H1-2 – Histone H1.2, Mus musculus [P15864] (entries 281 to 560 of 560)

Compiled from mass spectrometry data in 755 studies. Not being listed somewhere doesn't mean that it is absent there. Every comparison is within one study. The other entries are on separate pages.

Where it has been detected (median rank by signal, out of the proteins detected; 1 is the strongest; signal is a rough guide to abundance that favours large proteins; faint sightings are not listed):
- medial prefrontal cortex [rank 970 of 2400 (1 study)]
- TtT/GF cells [rank 900 of 2000 (1 study)]
- type II pneumocytes [rank 820 of 1600 (1 study)]
- blood plasma [rank 780 of 1400 (2 studies, 180 to 1400)]
- NCU10K cells [rank 1300 of 3600 (1 study)]
- sciatic nerve [rank 1300 of 3900 (2 studies, 1300 to 1400)]
- activated B cells [rank 1900 of 7800 (2 studies, 5 to 3900)]
- lung tumor-derived cells [rank 950 of 1800 (1 study)]
- MH22a cells [rank 1900 of 6300 (1 study)]
- neuroblastoma tumor [rank 2200 of 8200 (2 studies, 17 to 4300)]
- diaphragm [rank 2000 of 6100 (1 study)]
- thalamus [rank 2400 of 8800 (1 study)]
- rectus femoris muscle [rank 1300 of 2700 (1 study)]
- nucleus accumbens [rank 1100 of 1900 (3 studies, 1000 to 2900)]
- activated CD4+ T cells [rank 1800 of 4600 (2 studies, 1600 to 2000)]
- NSC-34 cells [rank 2200 of 6300 (1 study)]
- lens fiber cells [rank 1300 of 2300 (1 study)]
- skin fibroblasts [rank 2000 of 5400 (1 study)]
- prefrontal cortex [rank 2000 of 5100 (3 studies, 1600 to 2500)]
- N9 microglia [rank 2300 of 6300 (1 study)]
- B16 cells [rank 2200 of 5600 (1 study)]
- bone marrow inflammatory monocytes [rank 2400 of 6700 (1 study)]
- AML12 cells [rank 1900 of 3700 (1 study)]
- cortex [rank 2100 of 4200 (1 study)]
- lung fibroblasts [rank 2900 of 7100 (1 study)]
- dentate gyrus granule cell layer [rank 2200 of 3700 (1 study)]
- oocytes [rank 2400 of 4700 (2 studies, 1400 to 3400)]
- kidney glomerulus [rank 3500 of 8800 (1 study)]
- hippocampal CA pyramidal cell layer [rank 2500 of 3800 (1 study)]
- cortical astrocytes [rank 3900 of 6500 (1 study)]

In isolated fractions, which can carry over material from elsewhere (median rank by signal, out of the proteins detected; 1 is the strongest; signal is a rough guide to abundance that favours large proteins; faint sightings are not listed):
- pluripotent stem cells, chromatin [rank 2 of 5600 (1 study)]
- leptotene/zygotene spermatocytes, chromatin [rank 2 of 1700 (1 study)]
- early differentiated embryonic stem cells, chromatin [rank 5 of 4200 (1 study)]
- C2C12 cells, nucleus [rank 9 of 5800 (1 study)]
- liver, pericentric heterochromatin [rank 7 of 2100 (1 study)]
- dental epithelium, nucleus [rank 7 of 2000 (1 study)]
- embryonic stem cells, chromatin [rank 11 of 3400 (6 studies, 2 to 40)]
- GT1-7 cells, mitochondria [rank 12 of 3400 (1 study)]
- epiblast stem cells, chromatin [rank 15 of 4000 (1 study)]
- RAW264.7 cells, exosomes [rank 7 of 790 (1 study)]
- brain, pericentric heterochromatin [rank 15 of 2800 (1 study)]
- RAW264.7 cells, extracellular vesicles [rank 9 of 930 (1 study)]
- splenic dendritic cells, plasma membrane [rank 12 of 1400 (1 study)]
- brain microvessels, microvascular fragments [rank 31 of 9100 (1 study)]
- retina outer nuclear layer, outer nuclear layer [rank 21 of 3200 (1 study)]
- embryonic stem cells, mitotic chromosomes [rank 21 of 3100 (1 study)]
- splenic dendritic cells, intracellular compartment [rank 16 of 1500 (1 study)]
- MIN6 cells, extracellular vesicles [rank 15 of 1100 (1 study)]
- forebrain excitatory neurons, nucleus [rank 22 of 2100 (1 study)]
- embryonic stem cells, acid-extracted histones [rank 18 of 1200 (1 study)]
- K7M2 cells, extracellular vesicles [rank 14 of 700 (1 study)]
- induced regulatory T cells, cell surface [rank 27 of 2400 (1 study)]
- lung, nuclear extract [rank 56 of 7400 (1 study)]
- T-cell blasts, exosomes [rank 39 of 3100 (1 study)]
- tail tendon, high salt/SDS extract [rank 24 of 1100 (1 study)]
- kidney, nuclear extract [rank 61 of 7200 (1 study)]
- 4T1 cells, small extracellular vesicles [rank 42 of 3300 (2 studies, 3 to 82)]
- Neuro-2a cells, insoluble fraction [rank 25 of 800 (1 study)]
- MC3T3-E1 cells, matrix vesicles [rank 37 of 1600 (1 study)]
- bone marrow, membranes [rank 86 of 8500 (1 study)]
- liver, nuclear extract [rank 82 of 6500 (1 study)]
- gonadal white adipocytes, culture medium [rank 91 of 6900 (1 study)]
- cytotoxic T cells, extracellular vesicles [rank 46 of 1500 (1 study)]
- GT1-7 cells, light organelle pellet [rank 83 of 3500 (1 study)]
- primary hepatocytes, culture medium [rank 83 of 2900 (1 study)]
- cytotoxic T cells, culture medium [rank 50 of 1000 (1 study)]
- pancreatic cancer cell lines, culture medium [rank 41 of 650 (1 study)]
- pachytene/diplotene/diakinesis spermatocytes, chromatin [rank 75 of 2000 (1 study)]
- mesothelial cells, membranes [rank 100 of 3700 (1 study)]
- brown adipocytes, mitochondria [rank 100 of 3200 (1 study)]
- bone marrow-derived dendritic cells, phagosomes [rank 85 of 2300 (1 study)]
- brain and spinal cord, myelin [rank 120 of 4400 (1 study)]
- liver, membranes [rank 110 of 3500 (1 study)]
- cortical cultures, culture medium [rank 100 of 2500 (1 study)]
- C2C12 cells, cytoplasm [rank 180 of 6900 (1 study)]
- 4T1 cells, extracellular vesicles [rank 74 of 1100 (1 study)]
- cortical cultures, culture medium (Mus musculus with Human alphaherpesvirus 1) [rank 130 of 2600 (1 study)]
- bone marrow c-Kit+ cells, culture medium [rank 86 of 1000 (1 study)]
- stem cells, chromatin [rank 180 of 4300 (1 study)]
- bone marrow, cytoplasm [rank 240 of 7300 (1 study)]
- cultured cancer cell lines, extracellular vesicles [rank 110 of 1400 (1 study)]
- iKras PDAC cells, OOPS organic phase [rank 160 of 2600 (1 study)]
- mesothelial cells, cytosol [rank 160 of 2600 (1 study)]
- liver, decellularized extracellular matrix [rank 39 of 140 (1 study)]
- embryonic stem cells, nucleus [rank 220 of 4200 (3 studies, 150 to 280)]
- retina photoreceptor segments, photoreceptor segments [rank 190 of 3000 (1 study)]
- thymus, ribosomes [rank 52 of 230 (1 study)]
- pancreatic ductal adenocarcinoma cells, integrin adhesion complexes [rank 71 of 420 (1 study)]
- heart left ventricle, soluble fraction [rank 220 of 3800 (1 study)]
- Melan-a cells, culture medium [rank 100 of 850 (1 study)]
- tail tendon, soluble fraction [rank 180 of 2600 (1 study)]
- inferior colliculus, synaptosome-enriched P2 fraction [rank 250 of 4700 (1 study)]
- liver, extracellular matrix [rank 200 of 2800 (1 study)]
- neocortex, polysomes [rank 170 of 2000 (1 study)]
- Tm1 cells, culture medium [rank 120 of 940 (1 study)]
- RAW264.7 cells, phagosomes [rank 220 of 2800 (1 study)]
- macrophages, ribosomes [rank 160 of 1400 (1 study)]
- 8661 pancreatic cancer cells, culture medium [rank 230 of 2600 (1 study)]
- kidney, ribosomes [rank 81 of 310 (1 study)]
- frontal cortex, synaptosomes [rank 260 of 3000 (1 study)]
- embryonic fibroblasts, culture medium [rank 170 of 1000 (1 study)]
- T-cell blasts, T-cell immunological synaptosomes [rank 310 of 3300 (1 study)]
- brain, nucleus [rank 330 of 3100 (1 study)]
- 3T3-J2 fibroblasts, culture medium [rank 200 of 1100 (1 study)]
- bone marrow neutrophils, neutrophil extracellular traps [rank 460 of 4600 (1 study)]
- lung, soluble fraction [rank 300 of 1900 (1 study)]
- embryonic tissues, ribosomes [rank 170 of 570 (1 study)]
- C2C12 myotubes, culture medium [rank 250 of 1200 (1 study)]
- heart, decellularized extracellular matrix [rank 360 of 2600 (1 study)]
- J774 macrophages, light membranes [rank 420 of 3100 (1 study)]
- embryonic stem cells, nuclear extract [rank 440 of 3200 (2 studies, 87 to 780)]
- brain, myelin [rank 310 of 1600 (1 study)]
- heart, membranes [rank 490 of 3800 (2 studies, 260 to 720)]
- heart, mitochondria [rank 310 of 1500 (2 studies, 240 to 380)]
- brain endothelial cells, extracellular vesicles [rank 570 of 4900 (1 study)]
- liver, post-nuclear supernatant [rank 510 of 3800 (1 study)]
- retina, membranes [rank 540 of 4200 (1 study)]
- spleen, integral membranes [rank 390 of 2200 (1 study)]
- primary hepatocytes, insoluble fraction [rank 420 of 2200 (1 study)]
- liver, nucleus [rank 470 of 2800 (1 study)]
- blood plasma, extracellular vesicles [rank 370 of 1500 (1 study)]
- pancreatic cancer cells, culture medium [rank 510 of 2800 (1 study)]
- neocortex, 80S ribosomes [rank 470 of 2200 (1 study)]
- lung, extracellular vesicles [rank 600 of 3600 (1 study)]
- adipocytes, extracellular vesicles [rank 420 of 1800 (1 study)]
- intestinal organoids, mitochondria [rank 540 of 2700 (1 study)]
- cerebellum, synaptic membranes [rank 580 of 3000 (1 study)]
- bone marrow neutrophils, neutrophil extracellular traps (Mus musculus with SFTS virus) [rank 710 of 4200 (1 study)]
- 9091 pancreatic cancer cells, culture medium [rank 620 of 2700 (1 study)]
- striatum, synaptic membranes [rank 750 of 3000 (1 study)]
- liver, cytoplasm [rank 1200 of 6600 (1 study)]
- cerebral cortex, synaptosomes [rank 1300 of 8100 (1 study)]
- embryonic stem cells, cytosol [rank 850 of 3300 (1 study)]
- hippocampus, synaptosomes [rank 1400 of 8100 (1 study)]
- brown adipose tissue, mitochondria [rank 1300 of 4300 (1 study)]
- hippocampus, cytosol [rank 1700 of 7800 (1 study)]

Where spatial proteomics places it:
- chromatin [kidney, liver, tibialis anterior muscle, E14TG2a cells]
- nucleus [liver, RAW264.7 cells]

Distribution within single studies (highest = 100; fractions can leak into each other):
- blastocyst 100, morula 16, 8-cell embryo 1
- spleen 100, lung 22, cerebellum 20, kidney 15, down to liver 12
- kidney 100, liver 52, brain 31
- kidney 100, lung 44, spleen 17, thymus 12
- blastocyst 100, morula 31, 8-cell embryo 15, 4-cell embryo 3, down to late 1-cell embryo 1
- liver pericentric heterochromatin 100, brain pericentric heterochromatin 47, brain nucleus 3, liver nucleus 2
- microglia 100, cultured microglia 27, BV-2 cells 3
- cerebellum 100, cerebral cortex 29, hippocampus 19
- kidney 100, liver 60, brain 55
- small intestine 100, lung 67, large intestine 54, gonadal adipose tissue 45, down to skeletal muscle 8
- fractions of neural stem cells: nucleus 100, whole 29, cytosol 12
- rod photoreceptors 100, cone photoreceptors 20, retina 13
- fractions of 4T1 cells: small extracellular vesicles 100, 2800 g pellet 31, large extracellular vesicles 7, blebbisomes 2, down to motile vesicles 1

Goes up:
- 4-cell embryo vs late 2-cell embryo, in mouse oocytes and preimplantation embryos: 3.7-fold (n=3)
- 8-cell embryo vs 4-cell embryo, in mouse oocytes and preimplantation embryos: 4.9-fold (n=3)
- trametinib plus nintedanib (3 days) vs untreated, in secreted proteins in concentrated culture supernatant of mouse 9091 pancreatic cancer cells: 2.2-fold (n=3)
- trametinib plus nintedanib (7 days) vs untreated, in secreted proteins in concentrated culture supernatant of mouse 9091 pancreatic cancer cells: 5.5-fold (n=3)
- Eif4a1 knockout vs wild type, in splenic B cells from Cd23-cre mice activated for 24 h on CD40L-expressing feeder cells with IL-4: 1.5-fold (n=3)
- obese vs lean mice, ultracentrifugation-isolated AdEVs, in adipocyte-derived extracellular vesicles from epididymal white adipose tissue of male C57BL/6J mice, isolated by ultracentrifugation: 4.1-fold (n=4)
- day 17 vs day 15, in amniotic fluid of mouse fetuses: 5.1-fold (n=3)
- rapamycin vs no rapamycin, both with anti-IgM + anti-CD40 + IL-4, in primary B cells from mouse lymph nodes, activated in culture: 2.2-fold (n=3)
- MYCi361 vs untreated, both activated, in primary B cells from mouse lymph nodes: 1.5-fold (n=3)
- mTOR inhibitor (2 days) vs normal E4.5, in single pre-implantation mouse embryos: 2.9-fold (n=5)
- LPS (48 h) vs unchallenged, wild type mice, in bronchoalveolar lavage fluid of mice: 5.8-fold
- LPS (48 h) vs unchallenged, mannose receptor knockout mice, in bronchoalveolar lavage fluid of mice: 9.5-fold
- neonatal vs normal-hearing adult, in cochleae of male BALB/c mice vs cochleae of adult male BALB/c mice: 4-fold (n=3)
- DSS colitis day 38 vs healthy, in decellularized extracellular matrix of colon from mice: 11-fold (n=5)
- DSS colitis day 80 vs healthy, in decellularized extracellular matrix of colon from mice: 79-fold (n=5)
- 2i + LIF medium vs serum + LIF medium, in chromatin purified by SPACE from 46C mouse embryonic stem cells: 1.6-fold (n=2)
- muscle-specific Taz knockout vs wild type, both on high-fat diet with fish oil, in gastrocnemius muscle of adult male mice: 1.6-fold (n=4)
- 96 h vs 0 h, in mouse embryonic stem cell-derived gastruloids: 1.9-fold (n=3)
- 120 h vs 0 h, in mouse embryonic stem cell-derived gastruloids: 1.8-fold (n=3)
- day 4 neutrophils vs day 0 progenitors, control cells, in neutrophils differentiated from mouse Hoxb8 cells for 4 days vs mouse Hoxb8 cell-derived progenitors, before differentiation: 3.6-fold (n=3)
- unilateral ureteral obstruction vs sham operation, in kidney of adult mice: 2.5-fold (n=5)
- young plasma sEV injection vs PBS injection, in kidney of 21-month-old male C57BL/6J mice: 2.6-fold (n=4)
- Apc/Smad4 intestinal cancer cachexia vs wild-type littermates, females, in liver of C57BL/6N-background mice: 1.5-fold (n=2)
- Apc/Smad4 intestinal cancer cachexia vs wild-type littermates, males, in liver of C57BL/6N-background mice: 1.6-fold (n=2)
- NRF1 knockout vs control, in liver of adult C57BL/6 mice: 1.9-fold (n=12)
- high-fat diet vs normal chow diet, in liver of adult male C57BL/6J mice: 1.8-fold (n=2)
- hepatocyte Tsc1 knockout with RagA GTP vs wild type, in livers of adult female mice after 24 h fasting: 1.4-fold (n=4)
- advanced NASH (fibrotic) vs normal, in liver of mice: 1.9-fold (n=8)
- high-fat diet vs regular chow diet, 6 months, in liver of Ldlr-deficient mice: 2.4-fold (n=6)
- low arginine vs normal arginine medium, both with DMSO, in mouse MBEC4 brain microvascular endothelial cells: 2.2-fold (n=3)
- low arginine vs normal arginine medium, both with GCN2iB, in mouse MBEC4 brain microvascular endothelial cells: 1.5-fold (n=3)
- GCN2iB vs DMSO, in normal arginine medium, in mouse MBEC4 brain microvascular endothelial cells: 1.6-fold (n=3)
- morula vs 8-cell embryo, in mouse oocytes and preimplantation embryos: 1.9-fold (n=3)
- DMXAA (4 h) vs DMSO, in serum-free conditioned medium of mouse RAW264.7 macrophage cells: 2.9-fold (n=3)
- skin incision vs sham, in skin of mice: 1.9-fold (n=3)
- early diplotene vs late pachytene spermatocytes, in sorted male germ cells from mouse testis: 1.6-fold (n=3)
- human aromatase overexpression (AROM+) vs wild type, in testis of 11-month-old male mice: 1.9-fold (n=3)
- NHWD870 (4 mg/kg, 3 weeks) vs untreated, in testis of six-week-old male C57 mice: 2.1-fold (n=3)
- MuRF1 overexpression vs empty vector control, in tibialis anterior muscle of adult C57BL/6 mice electroporated with plasmid: 1.7-fold (n=4)

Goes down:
- low-quality vs standard-quality feeder layer, medium at 6 h, in conditioned medium of lethally irradiated mouse 3T3-J2 fibroblast feeder cells: 14-fold (n=3)
- low-quality vs standard-quality feeder layer, medium at 16 h, in conditioned medium of lethally irradiated mouse 3T3-J2 fibroblast feeder cells: 2.8-fold (n=3)
- LPS + IL-4 stimulation vs naive, in primary B cells from mouse lymph nodes, activated in culture: 3-fold (n=3)
- activated vs naive, in primary B cells from mouse lymph nodes: 2.2-fold (n=3)
- LPS and IL-4 (24 h) vs naive, in CD19+ B cells sorted from lymph nodes of adult C57BL/6 mice: 2.6-fold (n=3)
- anti-CD40 + IL-4 (40 h) vs naive, in B cells purified from lymph nodes of adult C57BL/6 mice: 6-fold (n=3)
- anti-IgM (40 h) vs naive, in B cells purified from lymph nodes of adult C57BL/6 mice: 3.4-fold (n=3)
- anti-IgM + anti-CD40 (40 h) vs naive, in B cells purified from lymph nodes of adult C57BL/6 mice: 4.4-fold (n=3)
- anti-IgM + anti-CD40 + IL-4 (40 h) vs naive, in B cells purified from lymph nodes of adult C57BL/6 mice: 6.5-fold (n=3)
- anti-IgM + IL-4 (40 h) vs naive, in B cells purified from lymph nodes of adult C57BL/6 mice: 7.8-fold (n=3)
- leukemia with heterozygous mutant IL7R vs control pro/pre-B cells, in sorted CD45-intermediate B220-intermediate IgM-negative pro- and pre-B cell precursors from bone marrow of mice: 12-fold (n=3)
- leukemia with homozygous mutant IL7R vs control pro/pre-B cells, in sorted CD45-intermediate B220-intermediate IgM-negative pro- and pre-B cell precursors from bone marrow of mice: 13-fold (n=3)
- cold (6 °C) for 24 h vs thermoneutrality (30 °C), in crude mitochondrial fraction from brown adipose tissue of adult mice: 2.3-fold (n=3)
- cold (6 °C) for 3 days vs thermoneutrality (30 °C), in crude mitochondrial fraction from brown adipose tissue of adult mice: 1.7-fold (n=3)
- cold (6 °C) for 7 days vs thermoneutrality (30 °C), in crude mitochondrial fraction from brown adipose tissue of adult mice: 2.4-fold (n=3)
- CD3/CD28 stimulation for 48 h vs not stimulated, Foxk1 knockout, in CD8+ T cells from wild-type mice: 1.8-fold (n=4)
- wild-type C. rodentium-attached cells (6 dpi) vs uninfected, in EpCAM+ colonic epithelial cells sorted from distal colon of C57BL/6 mice: 1.7-fold (n=3)
- CRM12 C. rodentium-attached cells (6 dpi) vs uninfected, in EpCAM+ colonic epithelial cells sorted from distal colon of C57BL/6 mice: 1.5-fold (n=3)
- ZNG1 mutant vs wild type, both with Beng50, in cultured mouse cells with mutant ZNG1 vs cultured mouse cells with wild-type ZNG1: 2.3-fold (n=4)
- Lonp1 siRNA knockdown vs non-targeting siRNA, both in Clpp knockout cells, in immortalized mouse embryonic fibroblasts: 2.5-fold (n=3)
- CLPP siRNA vs non-targeting control siRNA, in mouse embryonic fibroblasts: 2-fold (n=4)
- CLPP siRNA vs control, both treated with 1.5 mM IMT for 48 h, in mouse embryonic fibroblasts: 1.6-fold (n=4)
- epiblast-like stem cells (72 h) vs 2iL ground state, in mouse E14Tg2a embryonic stem cells: 1.5-fold (n=3)
- epiblast-like cells (48 h differentiation) vs naive embryonic stem cells, both wild type, in epiblast-like cells differentiated for 48 h from mouse J1 embryonic stem cells vs naive mouse J1 embryonic stem cells cultured in 2i/LIF: 2.2-fold (n=3)
- 48 h vs 0 h, in mouse embryonic stem cell-derived gastruloids: 2.8-fold (n=3)
- 72 h vs 0 h, in mouse embryonic stem cell-derived gastruloids: 1.9-fold (n=3)
- trichostatin A vs DMSO vehicle, in type 2 diabetic mice, in hippocampus of adult mice: 1.9-fold (n=5)
- 4 weeks vs 1 week of age, in kidney of C57BL/6J mice: 1.8-fold (n=10)
- ethanol vs untreated, in Bbs4 knockout cells, in mouse kidney medullary (KM) cells: 2-fold (n=3)
- high-fat diet vs normal chow diet, in liver of mice: 1.7-fold (n=8)
- 450 mOsm/l medium vs 350 mOsm/l control, both at 37 °C, in quiescent primary lung fibroblasts from mice, grown to confluence in culture: 2-fold (n=2)
- 32 °C vs 37 °C, both in 350 mOsm/l medium, in quiescent primary lung fibroblasts from mice, grown to confluence in culture: 1.6-fold (n=2)
- IgE, IL-4 and IL-33 vs untreated, in cultured primary mouse mast cells: 1.6-fold (n=4)
- day 21 vs day 7 of osteogenic differentiation, in matrix vesicles isolated from extracellular matrix of MC3T3-E1 mouse osteoblast cultures: 1.9-fold (n=3)
- osmotic stress (sucrose 450 mosm/L, 24 h) vs control medium, both mock transfected, in mouse embryonic fibroblast (MEF) cells: 1.8-fold (n=5)
- osmotic stress (sucrose 450 mosm/L, 24 h) vs control medium, both Bpgm knockdown, in mouse embryonic fibroblast (MEF) cells: 2.1-fold (n=5)
- 24 h activation with anti-CD3/CD28 vs resting, young mice, in naive CD4+ T cells purified from spleens of mice: 2.9-fold (n=3)
- valinomycin vs vehicle, in mouse NIH-3T3 fibroblasts: 1.5-fold (n=3)
- postnatal day 5 vs day 2, in oocytes isolated from mouse ovaries: 4.9-fold (n=6)
- beta-cell Atg7 knockout vs littermate control, in islets of Langerhans from young adult mice: 1.3-fold (n=3)
- Psmb7 knockout vs ROSA control knockout, both stimulated with LPS, in RAW264.7-Dox-Cas9 mouse macrophage cells with Cas9 induced by doxycycline: 1.7-fold (n=3)
- LPS vs untreated, in ROSA control knockout cells, in RAW264.7-Dox-Cas9 mouse macrophage cells with Cas9 induced by doxycycline: 2.6-fold (n=3)
- Mycobacterium abscessus infection vs uninfected, in microvesicles isolated from culture medium of mouse RAW 264.7 macrophages: 1.8-fold (n=3)
- AdipoR1 knockout vs wild type, in neural retina of mice: 2.3-fold (n=6)
- rd10 retinal degeneration vs wild type, in retinas of young adult C57BL/6J mice raised in the dark until P28 then in cyclic light: 4.6-fold (n=6)
- 4 weeks vs 1 week of age, in spleen of C57BL/6J mice: 2.5-fold (n=10)
- activated (CD11a-positive) vs control (CD11a-negative) CD4+ T cells, in wild-type mice, in flow-sorted splenic CD4+ T cells from Plasmodium chabaudi-infected mice at day 6 of infection: 2.6-fold (n=3)
- activated (CD11a-positive) vs control (CD11a-negative) CD4+ T cells, in P2rx7 knockout mice, in flow-sorted splenic CD4+ T cells from Plasmodium chabaudi-infected mice at day 6 of infection: 2.3-fold (n=3)

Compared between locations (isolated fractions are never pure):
- big EVs vs small EVs, in Mus musculus 4T1 cells: quantified only in small EVs (n=3)
- MoVes vs small EVs, in extracellular vesicles from mouse 4T1 breast cancer cells: 110-fold lower (n=3)
- MoVes vs large EVs, in extracellular vesicles from mouse 4T1 breast cancer cells: 10-fold lower (n=3)
- pericentric heterochromatin vs whole nuclei, brain, in Mus musculus brain: 17-fold higher (n=3)
- brain capillary fraction vs whole brain lysate, in Mus musculus: 13-fold higher (n=4)
- isolated brain endothelial cells vs full brain tissue, in Mus musculus: 980-fold higher (n=4)
- cerebellum vs hippocampus, males, in Mus musculus synaptic membranes: 2.3-fold higher (n=4)
- kidney vs brain, in Mus musculus: 3.2-fold higher (n=2)
- kidney vs brain, in Mus musculus: 1.8-fold higher (n=2)
- kidney vs liver, ZT7, in Mus musculus nuclear extract: 2.1-fold higher (n=3)
- kidney vs liver, ZT10, in Mus musculus nuclear extract: 1.7-fold higher (n=3)
- abscess vs cortex, 4 days post infection, in Mus musculus: 2.9-fold higher (n=3)
- liver vs brain, in Mus musculus: 1.7-fold higher (n=2)
- pericentric heterochromatin vs whole nuclei, liver, in Mus musculus liver: 55-fold higher (n=3)
- lung vs kidney, in Mus musculus: 2.6-fold lower (n=3)
- lung vs liver, in Mus musculus membranes: 3.7-fold higher (n=3)
- lung vs liver, ZT7, in Mus musculus nuclear extract: 1.7-fold higher (n=3)
- lung vs liver, ZT10, in Mus musculus nuclear extract: 3-fold higher (n=3)
- nucleus vs whole cell input, in mouse neural stem cells: 3.5-fold higher (n=4)
- nucleus vs cytosol, in mouse neural stem cells: 8-fold higher (n=4)
- sorted mast cells vs total peritoneal exudate cells, in Mus musculus: 2.8-fold lower (n=6)
- preCFU-E vs preMegE, both wild type, in Mus musculus: 1.7-fold lower (n=3)
- outer nuclear layer vs photoreceptor segments, in control mice, in Mus musculus: 8.9-fold higher (n=6)
- TIS vs parental cell lysate, in Mus musculus T-cell blasts: 12-fold lower (n=3)
- TIS vs parental cell lysate, in Mus musculus T-cell blasts: 7.4-fold lower (n=3)
- exosomes vs parental cell lysate, in Mus musculus T-cell blasts: 6.6-fold lower (n=3)

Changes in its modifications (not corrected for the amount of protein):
- S104 phosphorylation (P15864): dexamethasone vs untreated, both insulin-stimulated, in mouse 3T3-L1 adipocytes differentiated in culture: 1.8-fold lower (n=4)
- S104 phosphorylation (P15864): TNF vs untreated, both insulin-stimulated, in mouse 3T3-L1 adipocytes differentiated in culture: 1.8-fold lower (n=4)
- S104 phosphorylation (P15864): dexamethasone vs untreated, both unstimulated, in mouse 3T3-L1 adipocytes differentiated in culture: 2.3-fold lower (n=4)
- S104 phosphorylation (P15864): antimycin A vs untreated, both unstimulated, in mouse 3T3-L1 adipocytes differentiated in culture: 2.6-fold lower (n=4)
- S2 phosphorylation (P15864): chronic insulin vs untreated, both insulin-stimulated, in mouse 3T3-L1 adipocytes differentiated in culture: 1.5-fold lower (n=4)
- S2 phosphorylation (P15864): HBSS starvation (1 h) vs fed DMEM, in ULK1-re-expressing cells, in ULK1/ULK2 double knockout mouse embryonic fibroblasts: 1.9-fold lower (n=5)
- S2 phosphorylation (P15864): 24 h of epiblast-like cell induction vs untreated, in mouse embryonic stem cells (E14TG2a) differentiated towards epiblast-like cells: 4-fold lower (n=4)
- S2 phosphorylation (P15864): 72 h of epiblast-like cell induction vs untreated, in mouse embryonic stem cells (E14TG2a) differentiated towards epiblast-like cells: 1.9-fold lower (n=4)
- S2 phosphorylation (P15864): etoposide (0.5 µM, 4 h) vs untreated, in mouse embryonic stem cells grown in SILAC medium: 2.2-fold higher (n=2)
- S2 phosphorylation (P15864): ErbB2 knock-in with ERRα knockout vs wild type, in hearts of 15-week-old male FVB mice: 3.2-fold higher (n=5)
- S2 phosphorylation (P15864): low dose SKF vs vehicle, in striatum of mice: 5.6-fold lower (n=4)
- S36 phosphorylation (P15864): chronic insulin vs untreated, both insulin-stimulated, in mouse 3T3-L1 adipocytes differentiated in culture: 2.9-fold lower (n=4)
- S36 phosphorylation (P15864): dexamethasone vs untreated, both insulin-stimulated, in mouse 3T3-L1 adipocytes differentiated in culture: 2.7-fold higher (n=4)
- S36 phosphorylation (P15864): dexamethasone vs untreated, both unstimulated, in mouse 3T3-L1 adipocytes differentiated in culture: 2.3-fold higher (n=4)
- S36 phosphorylation (P15864): 450 mOsm/l medium vs 350 mOsm/l control, both at 37 °C, in quiescent primary lung fibroblasts from mice, grown to confluence in culture: 2.3-fold lower (n=2)
- S36 phosphorylation (P15864): 32 °C vs 37 °C, both in 350 mOsm/l medium, in quiescent primary lung fibroblasts from mice, grown to confluence in culture: 5.2-fold lower (n=2)